## Akkermansia muciniphila Amuc_1947 N-acylglucosamine 2-epimerase

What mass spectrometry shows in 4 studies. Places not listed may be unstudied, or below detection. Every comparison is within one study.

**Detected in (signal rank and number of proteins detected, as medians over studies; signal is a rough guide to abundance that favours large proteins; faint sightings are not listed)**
cultured cells	rank 420 of 1100 (2 studies, 360 to 480)
feces (Mus musculus with Bacteroides caecimuris with Akkermansia muciniphila)	rank 1600 of 3900 (1 study)

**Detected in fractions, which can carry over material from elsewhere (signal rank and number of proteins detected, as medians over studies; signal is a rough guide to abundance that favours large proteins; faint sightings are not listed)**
cultured cells, EV-free supernatant	rank 240 of 1000 (1 study)

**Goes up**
added Akkermansia muciniphila vs Bacteroides caecimuris alone, in control mice [feces of gnotobiotic mice colonized with Bacteroides caecimuris]: quantified only in wild type, +Akkermansia (n=6)
added Akkermansia muciniphila vs Bacteroides caecimuris alone, in Hsp60-deleted mice [feces of gnotobiotic mice colonized with Bacteroides caecimuris]: quantified only in Hsp60 deletion, +Akkermansia (n=6)

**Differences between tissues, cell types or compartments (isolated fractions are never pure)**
extracellular vesicles vs EV-free supernatant [secreted fractions of Akkermansia muciniphila culture medium]: 150× lower (n=3)